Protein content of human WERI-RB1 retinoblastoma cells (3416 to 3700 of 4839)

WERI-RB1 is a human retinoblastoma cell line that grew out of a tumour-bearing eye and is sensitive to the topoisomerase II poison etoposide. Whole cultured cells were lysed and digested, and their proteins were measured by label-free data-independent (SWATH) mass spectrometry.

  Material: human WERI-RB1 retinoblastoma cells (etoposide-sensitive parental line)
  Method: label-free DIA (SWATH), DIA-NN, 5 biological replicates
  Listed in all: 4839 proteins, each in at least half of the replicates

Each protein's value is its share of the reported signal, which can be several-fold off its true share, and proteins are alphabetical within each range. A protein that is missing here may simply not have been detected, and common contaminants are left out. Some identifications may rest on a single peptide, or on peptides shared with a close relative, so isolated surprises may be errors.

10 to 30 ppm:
Gene	Protein name
ACBD3	Golgi resident protein GCP60
ACOT9	Acyl-coenzyme A thioesterase 9, mitochondrial
ACOX1	Peroxisomal acyl-coenzyme A oxidase 1
ACSF2	Medium-chain acyl-CoA ligase ACSF2, mitochondrial
ACSS1	Acetyl-coenzyme A synthetase 2-like, mitochondrial
ADD3	Gamma-adducin
ADO	2-aminoethanethiol dioxygenase
AGAP3	Arf-GAP with GTPase, ANK repeat and PH domain-containing protein 3
AGL	Glycogen debranching enzyme
AGPS	Alkyldihydroxyacetonephosphate synthase, peroxisomal
ALAD	Delta-aminolevulinic acid dehydratase
ALDH16A1	Aldehyde dehydrogenase family 16 member A1
ANAPC13	Anaphase-promoting complex subunit 13
ANAPC7	Anaphase-promoting complex subunit 7
ANKHD1	Ankyrin repeat and KH domain-containing protein 1
ANKZF1	tRNA endonuclease ANKZF1
APPL1	DCC-interacting protein 13-alpha
ARID1B/ARID1A	AT-rich interactive domain-containing protein 1B
ARL6	ADP-ribosylation factor-like protein 6
AS3MT	Arsenite methyltransferase
ASL	Argininosuccinate lyase
ATAT1	Alpha-tubulin N-acetyltransferase 1
ATPAF1	ATP synthase mitochondrial F1 complex assembly factor 1
ATXN3	Ataxin-3
AUH	Methylglutaconyl-CoA hydratase, mitochondrial
AVEN	Cell death regulator Aven
BLOC1S5	Biogenesis of lysosome-related organelles complex 1 subunit 5
BOLA1	BolA-like protein 1
BPHL	Serine hydrolase BPHL
BPNT2	Golgi-resident adenosine 3',5'-bisphosphate 3'-phosphatase
BPTF	Nucleosome-remodeling factor subunit BPTF
BRCC3	Lys-63-specific deubiquitinase BRCC36
BTAF1	TATA-binding protein-associated factor 172
C11orf68	UPF0696 protein C11orf68
C15orf40	UPF0235 protein C15orf40
C8orf82	UPF0598 protein C8orf82
CACNA2D2	Voltage-dependent calcium channel subunit alpha-2/delta-2
CAT	Catalase
CBL	E3 ubiquitin-protein ligase CBL
CBLL1	E3 ubiquitin-protein ligase Hakai
CC2D1A	Coiled-coil and C2 domain-containing protein 1A
CCDC59	Thyroid transcription factor 1-associated protein 26
CCNB1	G2/mitotic-specific cyclin-B1
CDC123	Translation initiation factor eIF2 assembly protein
CDKL3/PRKD2/PRKD3/…	Cyclin-dependent kinase-like 3
CDKN1B	Cyclin-dependent kinase inhibitor 1B
CENPH	Centromere protein H
CENPU	Centromere protein U
CFAP298	Cilia- and flagella-associated protein 298
CHP1	Calcineurin B homologous protein 1
CHTF18	Chromosome transmission fidelity protein 18 homolog
CHURC1	Protein Churchill
CISD1	CDGSH iron-sulfur domain-containing protein 1
CLASP2	CLIP-associating protein 2
CLIP1	CAP-Gly domain-containing linker protein 1
CLMN	Calmin
CLSPN	Claspin
CMC2	COX assembly mitochondrial protein 2 homolog
CNOT10	CCR4-NOT transcription complex subunit 10
CNST	Consortin
COPS7B	COP9 signalosome complex subunit 7b
COX20	Cytochrome c oxidase assembly protein COX20, mitochondrial
CPOX	Oxygen-dependent coproporphyrinogen-III oxidase, mitochondrial
CPSF4	Cleavage and polyadenylation specificity factor subunit 4
CUSTOS	Protein CUSTOS
CXorf38	Uncharacterized protein CXorf38
D2HGDH	D-2-hydroxyglutarate dehydrogenase, mitochondrial
DCAF1	DDB1- and CUL4-associated factor 1
DDX20	Probable ATP-dependent RNA helicase DDX20
DDX41	Probable ATP-dependent RNA helicase DDX41
DERPC	Decreased expression in renal and prostate cancer protein
DHX36	ATP-dependent DNA/RNA helicase DHX36
DHX8	ATP-dependent RNA helicase DHX8
DLGAP5	Disks large-associated protein 5
DPP7	Dipeptidyl peptidase 2
DUSP12	Dual specificity protein phosphatase 12
DVL2	Segment polarity protein dishevelled homolog DVL-2
ECHDC3	Enoyl-CoA hydratase domain-containing protein 3, mitochondrial
ELF2	ETS-related transcription factor Elf-2
EMC1	ER membrane protein complex subunit 1
EMC2	ER membrane protein complex subunit 2
EPB41L5	Band 4.1-like protein 5
ERGIC3	Endoplasmic reticulum-Golgi intermediate compartment protein 3
EXOC4	Exocyst complex component 4
F11R	Junctional adhesion molecule A
FADD	FAS-associated death domain protein
FADS1	Acyl-CoA (8-3)-desaturase
FADS2	Acyl-CoA 6-desaturase
FAM169A	Soluble lamin-associated protein of 75 kDa
FAM177A1	Protein FAM177A1
FAM98A	Protein FAM98A
FANCI	Fanconi anemia group I protein
FASTKD2	FAST kinase domain-containing protein 2, mitochondrial
FLII	Protein flightless-1 homolog
FLVCR1	Choline/ethanolamine transporter FLVCR1
FMNL2	Formin-like protein 2
FYCO1	FYVE and coiled-coil domain-containing protein 1
GCC2	GRIP and coiled-coil domain-containing protein 2
GGT7	Glutathione hydrolase 7
GLA	Alpha-galactosidase A
GLE1	mRNA export factor GLE1
GNE	Bifunctional UDP-N-acetylglucosamine 2-epimerase/N-acetylmannosamine kinase
GNL2	Nucleolar GTP-binding protein 2
GOLGA3	Golgin subfamily A member 3
GOLGA4	Golgin subfamily A member 4
GOLIM4	Golgi integral membrane protein 4
GRK2/GRK3	Beta-adrenergic receptor kinase 1
HAUS4	HAUS augmin-like complex subunit 4
HDAC5	Histone deacetylase 5
HEBP1	Heme-binding protein 1
HLCS	Biotin--protein ligase
HMGN2/HMGN3	Non-histone chromosomal protein HMG-17
HOOK3	Protein Hook homolog 3
HSCB	Iron-sulfur cluster co-chaperone protein HscB
IDH3G	Isocitrate dehydrogenase [NAD] subunit gamma, mitochondrial
IGBP1	Immunoglobulin-binding protein 1
ING1	Inhibitor of growth protein 1
INPPL1	Phosphatidylinositol 3,4,5-trisphosphate 5-phosphatase 2
INTS13	Integrator complex subunit 13
IPO11	Importin-11
IPO4	Importin-4
IPO8	Importin-8
ITSN1	Intersectin-1
JAM2	Junctional adhesion molecule B
KCTD15	BTB/POZ domain-containing protein KCTD15
KIF2C	Kinesin-like protein KIF2C
KMT2D	Histone-lysine N-methyltransferase 2D
KNSTRN	Small kinetochore-associated protein
LARS2	Leucine--tRNA ligase, mitochondrial
LHX4/LHX3	LIM/homeobox protein Lhx4
LMAN2L	VIP36-like protein
LNPEP	Leucyl-cystinyl aminopeptidase
LNPK	Endoplasmic reticulum junction formation protein lunapark
LYPLAL1	Lysophospholipase-like protein 1
LYRM2	LYR motif-containing protein 2
LZTFL1	Leucine zipper transcription factor-like protein 1
MAIP1	m-AAA protease-interacting protein 1, mitochondrial
MAP4K5	Mitogen-activated protein kinase kinase kinase kinase 5
MARK3/MARK2/MARK1	MAP/microtubule affinity-regulating kinase 3
MCAT	Malonyl-CoA-acyl carrier protein transacylase, mitochondrial
MCCC1	Methylcrotonoyl-CoA carboxylase subunit alpha, mitochondrial
MED1	Mediator of RNA polymerase II transcription subunit 1
MED9	Mediator of RNA polymerase II transcription subunit 9
MEIS3P1/MEIS3/MEIS3P2	Putative homeobox protein Meis3-like 1
METTL14	N(6)-adenosine-methyltransferase non-catalytic subunit METTL14
MGMT	Methylated-DNA--protein-cysteine methyltransferase
MGST1	Microsomal glutathione S-transferase 1
MIA2/CTAGE1	Melanoma inhibitory activity protein 2
MICOS13	MICOS complex subunit MIC13
MIPEP	Mitochondrial intermediate peptidase
MNAT1	CDK-activating kinase assembly factor MAT1
MPP2/PALS2	MAGUK p55 subfamily member 2
MPPED2/MPPED1	Metallophosphoesterase MPPED2
MPRIP	Myosin phosphatase Rho-interacting protein
MRPL27	Large ribosomal subunit protein bL27m
MRPS18C	Small ribosomal subunit protein bS18m
MRPS5	Small ribosomal subunit protein uS5m
MZT1	Mitotic-spindle organizing protein 1
MZT2A	Mitotic-spindle organizing protein 2A
NADK2	NAD kinase 2, mitochondrial
NCAPH2	Condensin-2 complex subunit H2
NCK1	SH2/SH3 adapter protein NCK1
NCOR1	Nuclear receptor corepressor 1
NDUFAF1	Complex I intermediate-associated protein 30, mitochondrial
NDUFAF7	Protein arginine methyltransferase NDUFAF7, mitochondrial
NEK7	Serine/threonine-protein kinase Nek7
NELFB	Negative elongation factor B
NFATC2IP	NFATC2-interacting protein
NFKBIE	NF-kappa-B inhibitor epsilon
NGDN	Neuroguidin
NMD3	60S ribosomal export protein NMD3
NME3	Nucleoside diphosphate kinase 3
NOL11	Nucleolar protein 11
NR2C2	Nuclear receptor subfamily 2 group C member 2
OLAH	S-acyl fatty acid synthase thioesterase, medium chain
OPTN	Optineurin
ORC4	Origin recognition complex subunit 4
OSBPL9	Oxysterol-binding protein-related protein 9
OSTM1	Osteopetrosis-associated transmembrane protein 1
OTUD5	OTU domain-containing protein 5
PARN	Poly(A)-specific ribonuclease PARN
PBX3/PBX1/PBX2	Pre-B-cell leukemia transcription factor 3
PC	Pyruvate carboxylase, mitochondrial
PCF11	Pre-mRNA cleavage complex 2 protein Pcf11
PCNT	Pericentrin
PDK1	[Pyruvate dehydrogenase (acetyl-transferring)] kinase isozyme 1, mitochondrial
PDK3	[Pyruvate dehydrogenase (acetyl-transferring)] kinase isozyme 3, mitochondrial
PDLIM5	PDZ and LIM domain protein 5
PHACTR4	Phosphatase and actin regulator 4
PHF2/PHF8	Lysine-specific demethylase PHF2
PKN1	Serine/threonine-protein kinase N1
PLCB4	1-phosphatidylinositol 4,5-bisphosphate phosphodiesterase beta-4
PLRG1	Pleiotropic regulator 1
POLG2	DNA polymerase subunit gamma-2
POLR3A	DNA-directed RNA polymerase III subunit RPC1
PPP1R9A	Neurabin-1
PPP6R1	Serine/threonine-protein phosphatase 6 regulatory subunit 1
PRAF2	PRA1 family protein 2
PRIM2	DNA primase large subunit
PRKX/PRKY/MAPKAPK3/…	cAMP-dependent protein kinase catalytic subunit PRKX
PRMT6	Protein arginine N-methyltransferase 6
PRR3	Proline-rich protein 3
PTGR3	Prostaglandin reductase 3
PTPN23	Tyrosine-protein phosphatase non-receptor type 23
RAB3A	Ras-related protein Rab-3A
RABGGTA	Geranylgeranyl transferase type-2 subunit alpha
RABGGTB	Geranylgeranyl transferase type-2 subunit beta
RAD18	E3 ubiquitin-protein ligase RAD18
RAP1GAP2	Rap1 GTPase-activating protein 2
RAP2C	Ras-related protein Rap-2c
RBM38	RNA-binding protein 38
RELCH	RAB11-binding protein RELCH
REPS1	RalBP1-associated Eps domain-containing protein 1
RMDN3	Regulator of microtubule dynamics protein 3
RPS6KA6/RPS6KA1/RPS6KA3	Ribosomal protein S6 kinase alpha-6
RPS6KB1	Ribosomal protein S6 kinase beta-1
RRAGC/RRAGD	Ras-related GTP-binding protein C
RRP8	Ribosomal RNA-processing protein 8
RXRB	Retinoic acid receptor RXR-beta
SAP30	Histone deacetylase complex subunit SAP30
SCAF11	Protein SCAF11
SCFD1	Sec1 family domain-containing protein 1
SCYL1	N-terminal kinase-like protein
SEC11C	Signal peptidase complex catalytic subunit SEC11C
SEC14L2	SEC14-like protein 2
SEC24A	Protein transport protein Sec24A
SEPTIN10	Septin-10
SKA1	SKA complex subunit 1
SKIC2	Superkiller complex protein 2
SLC1A3	Excitatory amino acid transporter 1
SLC27A2	Long-chain fatty acid transport protein 2
SLC30A1	Proton-coupled zinc antiporter SLC30A1
SLC39A6	Zinc transporter ZIP6
SLU7	Pre-mRNA-splicing factor SLU7
SNX9	Sorting nexin-9
SPOUT1	28S rRNA (uridine-N(3))-methyltransferase
SRPK3/SRPK1/SRPK2	SRSF protein kinase 3
SRSF8	Serine/arginine-rich splicing factor 8
SRXN1	Sulfiredoxin-1
STX16	Syntaxin-16
SUZ12	Polycomb protein SUZ12
SYK	Tyrosine-protein kinase SYK
SYNRG	Synergin gamma
TAF10	Transcription initiation factor TFIID subunit 10
TBC1D23	TBC1 domain family member 23
TBRG4	FAST kinase domain-containing protein 4
TCP11L1	T-complex protein 11-like protein 1
THUMPD3	tRNA (guanine(6)-N(2))-methyltransferase THUMP3
TKTL2	Transketolase-like protein 2
TMEM106B	Transmembrane protein 106B
TMEM263	Transmembrane protein 263
TMEM43	Transmembrane protein 43
TRAF2	TNF receptor-associated factor 2
TRAPPC4	Trafficking protein particle complex subunit 4
TRIM27	Zinc finger protein RFP
TRIM47	E3 ubiquitin-protein ligase TRIM47
TRIM65	E3 ubiquitin-protein ligase TRIM65
TRIP10	Cdc42-interacting protein 4
TRIP13	Pachytene checkpoint protein 2 homolog
TRMT1	tRNA (guanine(26)-N(2))-dimethyltransferase
TRMT2A	tRNA (uracil-5-)-methyltransferase homolog A
TRUB1	Pseudouridylate synthase TRUB1
TSEN34	tRNA-splicing endonuclease subunit Sen34
TTC5	Tetratricopeptide repeat protein 5
TTN	Titin
TUBGCP2	Gamma-tubulin complex component 2
TUFT1	Tuftelin
UBXN6	UBX domain-containing protein 6
UQCR10	Cytochrome b-c1 complex subunit 9
UTP4	U3 small nucleolar RNA-associated protein 4 homolog
VPS37A	Vacuolar protein sorting-associated protein 37A
VPS37C	Vacuolar protein sorting-associated protein 37C
VPS53	Vacuolar protein sorting-associated protein 53 homolog
VTI1B	Vesicle transport through interaction with t-SNAREs homolog 1B
WAC	WW domain-containing adapter protein with coiled-coil
WASH2P/WASH3P/WASH6P/…	WAS protein family homolog 2
WDR48	WD repeat-containing protein 48
WDR76	WD repeat-containing protein 76
WDR82	WD repeat-containing protein 82
YEATS4	YEATS domain-containing protein 4
ZC3H7B	Zinc finger CCCH domain-containing protein 7B
ZFAND2B	AN1-type zinc finger protein 2B
ZGPAT	Zinc finger CCCH-type with G patch domain-containing protein
ZNF462	Zinc finger protein 462
ZWINT	Outer kinetochore KNL1 complex subunit ZWINT